Arabidopsis thaliana Diacylglycerol kinase 5 (DGK5)

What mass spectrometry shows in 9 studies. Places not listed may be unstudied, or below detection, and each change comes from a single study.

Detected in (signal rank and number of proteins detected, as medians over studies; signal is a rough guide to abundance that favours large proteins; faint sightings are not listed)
  mature pollen	rank 1700 of 3700 (1 study)
  root	rank 3300 of 7800 (2 studies, 1500 to 5200)
  leaf epidermis	rank 2500 of 3700 (1 study)
  seedling	rank 3100 of 5400 (2 studies, 2900 to 3200)
  cell suspension culture	rank 2900 of 4800 (1 study)
  whole plant	rank 5600 of 10000 (1 study)

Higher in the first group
  Arabidopsis thaliana Col-0 plants | nitrogen starvation vs control with nitrogen | 2.1-fold (n=4)
  Arabidopsis thaliana plants | nitrogen starvation vs control with nitrogen, in atg5 knockout | 2.1-fold (n=4)
  Arabidopsis thaliana plants | nitrogen starvation vs control with nitrogen, in atg7 knockout | 2.4-fold (n=4)
  Arabidopsis thaliana plants | nitrogen starvation vs control with nitrogen, in atg8 nine-gene mutant | 2.1-fold (n=4)